# TGGT1_304740 – rhoptry kinase family protein ROP35 in Toxoplasma gondii

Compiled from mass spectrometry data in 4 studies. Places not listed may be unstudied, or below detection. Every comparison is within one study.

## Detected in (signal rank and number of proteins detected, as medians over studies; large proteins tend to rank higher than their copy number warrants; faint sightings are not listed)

  tachyzoites  no. 970 of 4800 (2 studies, 860 to 1100)
  cultured cells  no. 730 of 2600 (1 study)

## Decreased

  Toxoplasma gondii tachyzoites (RH dKU80 background) complemented with TgPRO, grown in human fibroblasts and isolated; RNA-binding-deficient TgPRO mutant vs wild-type TgPRO, both at ambient 21% oxygen: 1.4× (n=3)